**Xenopus laevis med11, Mediator of RNA polymerase II transcription subunit 11 [Q68EW7]**

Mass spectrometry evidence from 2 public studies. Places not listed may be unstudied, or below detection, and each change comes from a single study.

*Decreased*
  Polk depletion vs mock depletion, on UV-C treated sperm chromatin, in chromatin-bound proteins from sperm chromatin incubated in Xenopus laevis egg extract: 3× (n=4)
  Rev1 depletion vs mock depletion, on UV-C treated sperm chromatin, in chromatin-bound proteins from sperm chromatin incubated in Xenopus laevis egg extract: 1.8× (n=4)

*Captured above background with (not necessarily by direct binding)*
  SCAI-C antibody pull-down vs control IgG, in antibody pull-downs from Xenopus laevis egg extract: 8.7× (n=4)